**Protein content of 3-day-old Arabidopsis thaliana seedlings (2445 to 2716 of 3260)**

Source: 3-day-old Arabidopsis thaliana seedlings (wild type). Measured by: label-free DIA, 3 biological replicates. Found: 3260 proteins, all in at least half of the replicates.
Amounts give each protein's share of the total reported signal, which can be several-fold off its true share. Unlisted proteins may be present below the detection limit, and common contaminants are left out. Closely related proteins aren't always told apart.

2445. signal peptidase I (At3g15710): 7.1 ppm
2446. GDSL esterase/lipase At1g28660 (At1g28660): 7.1 ppm
2447. Lipoyl synthase, mitochondrial (LIP1): 7.1 ppm
2448. (thale cress) hypothetical protein (At4g39510): 7.1 ppm
2449. Light-harvesting complex-like protein 3 isotype 1, chloroplastic (LIL3.1): 7.1 ppm
2450. Cysteine--tRNA ligase, chloroplastic/mitochondrial (SYCO): 7.1 ppm
2451. Calcium-binding EF hand family protein (At1g21630): 7.1 ppm
2452. Uncharacterized protein At1g43690 (At1g43690): 7.1 ppm
2453. Serine carboxypeptidase-like 48 (SCPL48): 7.1 ppm
2454. Bifunctional D-cysteine desulfhydrase/1-aminocyclopropane-1-carboxylate deaminase, mitochondrial (DCD): 7.1 ppm
2455. Protein disulfide isomerase pTAC5, chloroplastic (PTAC5): 7.1 ppm
2456. Peroxidase 64 (PER64): 7 ppm
2457. Cytochrome P450 71B6 (CYP71B6): 7 ppm
2458. Probable clathrin assembly protein At4g32285 (At4g32285): 7 ppm
2459. Single-stranded DNA-binding protein WHY2, mitochondrial (WHY2): 7 ppm
2460. Adenylyl cyclase (At4g15640): 7 ppm
2461. Phosphatidylinositol 3,4,5-trisphosphate 3-phosphatase and protein-tyrosine-phosphatase PTEN2B (PTEN2B): 7 ppm
2462. WPP domain-containing protein 2 (WPP2): 7 ppm
2463. AT4G10060.1: 7 ppm
2464. Uncharacterized protein At5g23575 (At5g23575): 7 ppm
2465. Glutathione S-transferase U13 (GSTU13): 7 ppm
2466. Riboflavin biosynthesis protein PYRD, chloroplastic (PYRD): 7 ppm
2467. AT3G61990.1: 7 ppm
2468. Splicing factor U2af large subunit B (U2AF65B): 7 ppm
2469. Uncharacterized protein At2g18900 (At2g18900): 6.9 ppm
2470. Aspartokinase 2, chloroplastic (AK2): 6.9 ppm
2471. Thioredoxin-like protein CITRX, chloroplastic (CITRX): 6.9 ppm
2472. Protein PLASTID TRANSCRIPTIONALLY ACTIVE 12, chloroplastic (PTAC12): 6.9 ppm
2473. Histone H1.2 (At2g30620): 6.9 ppm
2474. Thioredoxin Y2, chloroplastic (At1g43560): 6.9 ppm, found in 2 of 3
2475. Pyrophosphate--fructose 6-phosphate 1-phosphotransferase subunit alpha 2 (PFP-ALPHA2): 6.9 ppm
2476. Patellin-6 (PATL6): 6.9 ppm
2477. Ureidoglycolate hydrolase (At2g35810): 6.8 ppm
2478. Protein AIG2 B (AIG2B): 6.8 ppm
2479. Ethanolamine-phosphate cytidylyltransferase (PECT1): 6.8 ppm
2480. Haloacid dehalogenase-like hydrolase (HAD) superfamily protein (At5g45170): 6.8 ppm
2481. ATP phosphoribosyltransferase 2, chloroplastic (HISN1B): 6.8 ppm
2482. Peptidyl-prolyl cis-trans isomerase CYP21-4 (CYP21-4): 6.8 ppm
2483. ATP-dependent zinc metalloprotease FTSH 3, mitochondrial (FTSH3): 6.8 ppm
2484. Cleavage and polyadenylation specificity factor subunit 1 (CPSF160): 6.8 ppm
2485. Uricase (At2g26230): 6.8 ppm
2486. 3'-5' exonuclease domain-containing protein / K homology domain-containing protein / KH domain-containing protein (At2g25910): 6.8 ppm, found in 2 of 3
2487. Putative transferase At1g60990, chloroplastic (At1g60990): 6.8 ppm
2488. Protein EARLY-RESPONSIVE TO DEHYDRATION 7, chloroplastic (ERD7): 6.7 ppm
2489. Beta-glucosidase 42 (BGLU42): 6.7 ppm
2490. Small ribosomal subunit protein mL104 (rPPR9) (PNM1): 6.7 ppm
2491. Hypersensitive-induced response protein 4 (HIR4): 6.7 ppm
2492. Serine/threonine-protein phosphatase PP2A-1 catalytic subunit (PP2A1): 6.7 ppm
2493. Large ribosomal subunit protein eL19x (RPL19A): 6.7 ppm
2494. AT4G17720.1: 6.6 ppm
2495. Uncharacterized protein At3g46280 (At3g46280): 6.6 ppm
2496. Ferredoxin-thioredoxin reductase subunit A2, chloroplastic (FTRA2): 6.6 ppm, found in 2 of 3
2497. Dirigent protein 14 (DIR14): 6.6 ppm
2498. Bifunctional TENA-E protein (TENA_E): 6.6 ppm
2499. Protein-tyrosine-phosphatase PTP1 (PTP1): 6.6 ppm
2500. Long chain acyl-CoA synthetase 1 (LACS1): 6.5 ppm
2501. Glucose-6-phosphate 1-dehydrogenase 2, chloroplastic (G6PD2): 6.5 ppm, found in 2 of 3
2502. Monosaccharide-sensing protein 1 (MSSP1): 6.5 ppm
2503. Heterogeneous nuclear ribonucleoprotein 1 (RNP1): 6.5 ppm
2504. rRNA biogenesis protein RRP5 (RRP5): 6.5 ppm
2505. 1-acyl-sn-glycerol-3-phosphate acyltransferase LPAT1, chloroplastic (LPAT1): 6.5 ppm
2506. Glutathione S-transferase F12 (GSTF12): 6.5 ppm
2507. AT3g04650/F7O18_13 (At3g04650): 6.5 ppm
2508. Putative ribosomal large subunit pseudouridine synthase SVR1, chloroplastic (SVR1): 6.5 ppm
2509. AT5G66860.1: 6.5 ppm
2510. Starch synthase 3, chloroplastic/amyloplastic (SS3): 6.4 ppm
2511. Chaperone protein dnaJ A6, chloroplastic (DJA6): 6.4 ppm
2512. Gamma-glutamylcyclotransferase 2-3 (GGCT2;3): 6.4 ppm, found in 2 of 3
2513. Strigolactone esterase D14 (D14): 6.4 ppm
2514. Probable pectin methyltransferase QUA3 (QUA3): 6.4 ppm
2515. SNF1-related protein kinase regulatory subunit beta-2 (KINB2): 6.4 ppm
2516. Calcium-binding protein CML42 (CML42): 6.4 ppm, found in 2 of 3
2517. Ubiquitin carboxyl-terminal hydrolase 2 (UCH2): 6.4 ppm
2518. (thale cress) hypothetical protein (At5g20400): 6.4 ppm
2519. V-type proton ATPase subunit a2 (VHA-a2): 6.4 ppm
2520. Pyridoxamine 5'-phosphate oxidase family protein (At3g21140): 6.4 ppm
2521. Thioredoxin domain-containing protein 9 homolog (At2g18990): 6.4 ppm
2522. Dynamin-related protein 3B (DRP3B): 6.4 ppm
2523. 4-alpha-glucanotransferase DPE1, chloroplastic/amyloplastic (DPE1): 6.3 ppm
2524. Rhodanese-like domain-containing protein 10 (STR10): 6.3 ppm
2525. Anthranilate synthase beta subunit 2, chloroplastic (ASB2): 6.3 ppm
2526. Mechanosensitive ion channel protein 9 (MSL9): 6.3 ppm
2527. Serine/arginine-rich splicing factor RS41 (RS41): 6.3 ppm
2528. Flavonol-3-O-rhamnosyltransferase (UGT78D1): 6.2 ppm
2529. Peroxidase 35 (PER35): 6.2 ppm
2530. Mitochondrial pyruvate carrier 1 (MPC1): 6.2 ppm
2531. Small ribosomal subunit protein uS9m (RPS9M): 6.2 ppm
2532. Mitochondrial import inner membrane translocase subunit TIM13 (TIM13): 6.2 ppm
2533. Ferrochelatase-2, chloroplastic (FC2): 6.2 ppm
2534. Histone deacetylase HDT4 (HDT4): 6.2 ppm
2535. Serine carboxypeptidase-like 34 (SCPL34): 6.2 ppm
2536. Purple acid phosphatase 10 (PAP10): 6.2 ppm
2537. Villin-3 (VLN3): 6.2 ppm
2538. Glucan endo-1,3-beta-glucosidase 10 (At5g42100): 6.2 ppm
2539. Pyruvate dehydrogenase E1 component subunit beta-2, chloroplastic (PDH-E1 BETA/E1-BETA-2): 6.2 ppm
2540. Uncharacterized protein At1g32220, chloroplastic (At1g32220): 6.2 ppm, found in 2 of 3
2541. FAD/NAD(P)-binding oxidoreductase family protein (At1g57770): 6.2 ppm
2542. Homogentisate 1,2-dioxygenase (HGO): 6.2 ppm
2543. Lycopene epsilon cyclase, chloroplastic (LUT2): 6.1 ppm
2544. S-sulfo-L-cysteine synthase (O-acetyl-L-serine-dependent), chloroplastic (CS26): 6.1 ppm
2545. Probable aquaporin PIP1-4 (PIP1.4): 6.1 ppm
2546. LIM domain-containing protein WLIM1 (WLIM1): 6.1 ppm
2547. Exocyst complex component SEC3A (SEC3A): 6.1 ppm
2548. Urease accessory protein G (UREG): 6.1 ppm, found in 2 of 3
2549. Glutamine-dependent NAD(+) synthetase (At1g55090): 6.1 ppm
2550. Protein BOLA4, chloroplastic/mitochondrial (BOLA4): 6.1 ppm
2551. Protein disulfide isomerase-like 1-3 (PDIL1-3): 6.1 ppm
2552. WD repeat-containing protein PCN (PCN): 6.1 ppm, found in 2 of 3
2553. Protein arginine N-methyltransferase 1.1 (PRMT11): 6.1 ppm
2554. AT1G06460.1: 6.1 ppm
2555. Probable acyl-activating enzyme 16, chloroplastic (AAE16): 6.1 ppm
2556. Uncharacterized protein At3g23450 (At3g23450): 6.1 ppm
2557. AT5G35430.1: 6.1 ppm
2558. Temperature-sensitive sn-2 acyl-lipid omega-3 desaturase (ferredoxin), chloroplastic (FAD8): 6.1 ppm, found in 2 of 3
2559. Probable polyamine oxidase 5 (PAO5): 6 ppm
2560. Methylesterase 2 (MES2): 6 ppm
2561. At5g52190 (At5g52190): 6 ppm
2562. Ribokinase (RBSK): 6 ppm
2563. 4-coumarate--CoA ligase 1 (4CL1): 6 ppm
2564. ABC transporter G family member 32 (ABCG32): 6 ppm
2565. NifU-like protein 4, mitochondrial (NIFU4): 6 ppm, found in 2 of 3
2566. Cysteine proteinase inhibitor 5 (CYS5): 6 ppm
2567. Non-canonical heme oxygenase HOZ, chloroplastic (HOZ): 6 ppm
2568. Hsp70-Hsp90 organizing protein 2 (HOP2): 6 ppm
2569. Protein unc-13 homolog (PATROL1): 6 ppm
2570. Arginase 2, chloroplastic/mitochondrial (ARGAH2): 5.9 ppm, found in 2 of 3
2571. Protein HEAT INTOLERANT 4 (HIT4): 5.9 ppm
2572. Endoribonuclease YBEY, chloroplastic (YBEY): 5.9 ppm, found in 2 of 3
2573. Sucrose nonfermenting 4-like protein (SNF4): 5.9 ppm
2574. Peptide chain release factor PrfB1, chloroplastic (PRFB1): 5.9 ppm
2575. At1g21080/T22I11_9 (At1g21080): 5.9 ppm
2576. Ent-kaurene oxidase, chloroplastic (KO): 5.9 ppm, found in 2 of 3
2577. Serine/threonine-protein kinase BSK1 (BSK1): 5.9 ppm
2578. AT1G71920.2: 5.9 ppm
2579. UDP-glycosyltransferase 74F2 (UGT74F2): 5.8 ppm
2580. Uncharacterized protein At1g53645 (At1g53645): 5.8 ppm
2581. RAP domain-containing protein, chloroplastic (RAP): 5.8 ppm
2582. DEAD-box ATP-dependent RNA helicase 20 (RH20): 5.8 ppm, found in 2 of 3
2583. Phosphoglycerate mutase-like protein 1 (At5g64460): 5.8 ppm
2584. Protein BONZAI 2 (BON2): 5.8 ppm, found in 2 of 3
2585. DNA damage-repair/toleration protein DRT102 (DRT102): 5.8 ppm
2586. Regulator of chromosome condensation (RCC1) family protein (At5g11580): 5.8 ppm, found in 2 of 3
2587. Chaperone protein ClpB1 (CLPB1): 5.8 ppm
2588. DExH-box ATP-dependent RNA helicase DExH10 (HEN2): 5.7 ppm
2589. FLUCTUATING-LIGHT-ACCLIMATION protein 1, chloroplastic (FLAP1): 5.7 ppm
2590. Uncharacterized protein At4g03200 (At4g03200): 5.7 ppm
2591. AT4G16060.1: 5.7 ppm
2592. At1g65030 (At1g65030): 5.7 ppm
2593. Probable galactinol--sucrose galactosyltransferase 5 (RFS5): 5.7 ppm
2594. Large ribosomal subunit protein bL9c (At5g53070): 5.7 ppm
2595. Nodulin-related protein 1 (NRP1): 5.7 ppm, found in 2 of 3
2596. Thymidylate kinase (ZEU1): 5.7 ppm
2597. Arabinogalactan O-methyltransferase 2 (AGM2): 5.7 ppm
2598. Pentatricopeptide repeat-containing protein At5g61990, mitochondrial (At5g61990): 5.7 ppm
2599. V-type proton ATPase subunit a1 (VHA-a1): 5.7 ppm
2600. Probable inactive ATP-dependent zinc metalloprotease FTSHI 1, chloroplastic (FTSHI1): 5.6 ppm
2601. T14P8.17 (At4g02360): 5.6 ppm, found in 2 of 3
2602. tRNA (adenine(58)-N(1))-methyltransferase (At5g14600): 5.6 ppm
2603. Pentatricopeptide repeat-containing protein At1g31920 (PCMP-H11): 5.6 ppm, found in 2 of 3
2604. AT5G03880.1: 5.6 ppm
2605. Small ribosomal subunit protein uS7m (RPS7): 5.6 ppm, found in 2 of 3
2606. Guanine nucleotide-binding protein-like NSN1 (NSN1): 5.6 ppm
2607. 26S proteasome non-ATPase regulatory subunit 13 homolog B (RPN9B): 5.6 ppm
2608. Nicotinate-nucleotide pyrophosphorylase [carboxylating], chloroplastic (QPT): 5.6 ppm
2609. Polyadenylate-binding protein RBP47B' (RBP47B'): 5.5 ppm
2610. Copper transport protein ATX1 (ATX1): 5.5 ppm, found in 2 of 3
2611. Auxin-responsive GH3 family protein (At1g48660): 5.5 ppm, found in 2 of 3
2612. Protein MANNAN SYNTHESIS-RELATED 2 (MSR2): 5.5 ppm
2613. Flavonol synthase/flavanone 3-hydroxylase (FLS1): 5.5 ppm
2614. Protein phosphatase methylesterase 1 (At4g10050): 5.5 ppm
2615. Pre-mRNA-processing factor 19 homolog 1 (PRP19A): 5.5 ppm
2616. Exocyst complex component SEC15B (SEC15B): 5.5 ppm
2617. Expressed protein (At2g42770): 5.5 ppm
2618. Calcineurin b subunit (Protein phosphatase 2b regulatory subunit)-like protein (At3g18430): 5.5 ppm
2619. Cellulose synthase-like protein D5 (CSLD5): 5.5 ppm
2620. Bifunctional aspartate aminotransferase and glutamate/aspartate-prephenate aminotransferase (PAT): 5.5 ppm
2621. Phospholipid:diacylglycerol acyltransferase 1 (PDAT1): 5.5 ppm
2622. NAD-dependent epimerase/dehydratase domain-containing protein (At5g58490): 5.4 ppm, found in 2 of 3
2623. PsbP C-terminal domain-containing protein (At5g27390): 5.4 ppm
2624. DUF1995 domain protein, putative (DUF1995) (At5g27560): 5.4 ppm
2625. Chaperone protein dnaJ 2 (ATJ2): 5.4 ppm
2626. Alcohol dehydrogenase-like 4 (At1g64710): 5.4 ppm, found in 2 of 3
2627. At5g38890 (At5g38890): 5.4 ppm, found in 2 of 3
2628. Glutaredoxin-C4 (GRXC4): 5.4 ppm
2629. Myrosinase 4 (TGG4/TGG5): 5.4 ppm
2630. Peroxisomal isocitrate dehydrogenase [NADP] (ICDH): 5.4 ppm
2631. Uncharacterized protein T1P2.9 (At1g29980): 5.4 ppm
2632. Adenylosuccinate lyase (At1g36280): 5.4 ppm
2633. Translation machinery-associated protein 22 (At5g11900): 5.4 ppm
2634. Serine--tRNA ligase, chloroplastic/mitochondrial (OVA7): 5.4 ppm, found in 2 of 3
2635. Cytosolic sulfotransferase 12 (SOT12): 5.4 ppm
2636. AR401 (At1g66680): 5.4 ppm
2637. Stress up-regulated Nod 19 protein (At5g61820): 5.4 ppm
2638. Malonyl-CoA decarboxylase family protein (At4g04320): 5.4 ppm
2639. Uncharacterized protein At3g47070 (At3g47070): 5.4 ppm, found in 2 of 3
2640. NAD-dependent epimerase/dehydratase domain-containing protein (At1g09490): 5.4 ppm
2641. Thioredoxin reductase 1, mitochondrial (NTR1): 5.4 ppm, found in 2 of 3
2642. At4g33480 (At4g33480): 5.4 ppm
2643. Beta-adaptin-like protein A (BETAA-AD): 5.4 ppm
2644. non-specific serine/threonine protein kinase (At2g32850): 5.4 ppm
2645. AT4G20760.1: 5.3 ppm
2646. ATPase GET3D, chloroplastic (GET3D): 5.3 ppm
2647. V-type proton ATPase subunit F (VHA-F): 5.3 ppm
2648. 5-methyltetrahydropteroyltriglutamate--homocysteine methyltransferase 3, chloroplastic (MS3): 5.3 ppm, found in 2 of 3
2649. FT-interacting protein 4 (FTIP4): 5.3 ppm
2650. AT4G17140.1: 5.3 ppm, found in 2 of 3
2651. Mitochondrial inner membrane protein OXA1-like (OXA1L): 5.3 ppm, found in 2 of 3
2652. Protein OSB3, chloroplastic/mitochondrial (OSB3): 5.3 ppm, found in 2 of 3
2653. Uncharacterized protein At2g30880 (At2g30880): 5.3 ppm
2654. (thale cress) hypothetical protein (At5g39590): 5.3 ppm
2655. 6-phosphofructo-2-kinase/fructose-2,6-bisphosphatase (FKFBP): 5.3 ppm, found in 2 of 3
2656. Plant intracellular Ras-group-related LRR protein 9 (PIRL9): 5.3 ppm, found in 2 of 3
2657. DSI-1VOC (At1g07645): 5.3 ppm
2658. ER membrane protein complex subunit 8/9 homolog (EMB2731): 5.3 ppm
2659. Nucleotide-diphospho-sugar transferases superfamily protein (At2g39630): 5.2 ppm
2660. Homoarginine-6-hydroxylase 2-ODD-C23.1 (2ODDC23.1): 5.2 ppm
2661. Uncharacterized protein (At2g21385): 5.2 ppm
2662. Methionine aminopeptidase 1A (MAP1A): 5.2 ppm
2663. Transport inhibitor response 1-like protein (At5g49980): 5.2 ppm
2664. Cell wall / vacuolar inhibitor of fructosidase 2 (C/VIF2): 5.2 ppm
2665. Dihydrolipoyllysine-residue acetyltransferase component 1 of pyruvate dehydrogenase complex, mitochondrial (LTA3): 5.2 ppm, found in 2 of 3
2666. MD-2-related lipid-recognition domain-containing protein (At5g23830): 5.2 ppm
2667. NAD(P)-binding Rossmann-fold superfamily protein (At3g20790): 5.2 ppm
2668. GLABROUS1 enhancer-binding protein-like (GEBPL): 5.2 ppm
2669. ARM repeat superfamily protein (At3g15180): 5.2 ppm
2670. Probable histone-arginine methyltransferase 1.4 (PRMT14): 5.2 ppm
2671. DUF7725 domain-containing protein (At5g53620): 5.2 ppm
2672. Transcription termination factor MTERF4, chloroplastic (MTERF4): 5.1 ppm
2673. Small ribosomal subunit protein mS81 (rPPR8) (At5g15980): 5.1 ppm
2674. Small ribosomal subunit protein mS47 (At4g31810): 5.1 ppm
2675. CLIP-associated protein (CLASP): 5.1 ppm
2676. Protein MEMO1 (At2g25280): 5.1 ppm
2677. Alpha/beta-Hydrolases superfamily protein (At4g17470): 5.1 ppm
2678. Probable acyl-activating enzyme 5, peroxisomal (AAE5): 5.1 ppm
2679. Translation initiation factor eIF2B subunit delta (At5g38640): 5 ppm
2680. Plastidial pyruvate kinase 3, chloroplastic (PKP3): 5 ppm
2681. Putative DNA-binding protein At1g48610 (At1g48610): 5 ppm
2682. AT5G05480.1: 5 ppm
2683. Serine carboxypeptidase-like 9 (SCPL9): 5 ppm
2684. AT5G16280.1: 5 ppm, found in 2 of 3
2685. (thale cress) hypothetical protein (At5g64400): 5 ppm, found in 2 of 3
2686. Protein STRICTOSIDINE SYNTHASE-LIKE 4 (SSL4): 5 ppm
2687. Exocyst complex component SEC10a (SEC10a): 5 ppm
2688. Beta-galactosidase 3 (BGAL3): 5 ppm
2689. Arginine--tRNA ligase, cytoplasmic (At1g66530): 5 ppm
2690. THUMP domain-containing protein (At5g12410): 5 ppm
2691. UDP-glycosyltransferase 84A2 (UGT84A2): 5 ppm
2692. Serine/threonine protein phosphatase 2A 55 kDa regulatory subunit B beta isoform (PP2AB2): 5 ppm
2693. Ferredoxin-thioredoxin reductase catalytic chain, chloroplastic (FTRC): 4.9 ppm, found in 2 of 3
2694. Actin-related protein 7 (ARP7): 4.8 ppm
2695. Glycoside hydrolase family 19 catalytic domain-containing protein (At4g01700): 4.8 ppm
2696. Beta-galactosidase 1 (BGAL1): 4.8 ppm
2697. tRNA pseudouridine synthase (At3g06950): 4.8 ppm
2698. FAD/NAD(P)-binding oxidoreductase family protein (At3g44190): 4.8 ppm, found in 2 of 3
2699. ABC transporter B family member 27 (ABCB27): 4.8 ppm
2700. Hyperosmolality-gated Ca2+ permeable channel 1.8 (OSCA1.8): 4.8 ppm
2701. Non-lysosomal glucosylceramidase (At1g33700): 4.8 ppm
2702. Beta carbonic anhydrase 5, chloroplastic (BCA5): 4.8 ppm
2703. DEAD-box ATP-dependent RNA helicase 22 (RH22): 4.8 ppm
2704. L-ascorbate oxidase (At5g21105): 4.8 ppm
2705. SCY1-like protein 2 B (SCYL2B): 4.7 ppm
2706. Putative DUF21 domain-containing protein At3g13070, chloroplastic (CBSDUFCH1): 4.7 ppm, found in 2 of 3
2707. NADH dehydrogenase [ubiquinone] 1 alpha subcomplex assembly factor 3 (At2g44525): 4.7 ppm
2708. Methylcrotonoyl-CoA carboxylase subunit alpha, mitochondrial (MCCA): 4.7 ppm, found in 2 of 3
2709. N-terminal acetyltransferase A complex catalytic subunit NAA10 (NAA10): 4.7 ppm
2710. DEAD-box ATP-dependent RNA helicase 51 (RH51): 4.7 ppm
2711. SEC1 family transport protein SLY1 (SLY1): 4.7 ppm
2712. NADPH-dependent pterin aldehyde reductase (At1g10310): 4.6 ppm
2713. Large ribosomal subunit protein uL4m (At2g20060): 4.6 ppm
2714. Trafficking protein particle complex subunit (At5g02280): 4.6 ppm
2715. L-lactate dehydrogenase (At4g17260): 4.6 ppm, found in 2 of 3
2716. Sister chromatid cohesion protein PDS5 homolog A (PDS5A): 4.6 ppm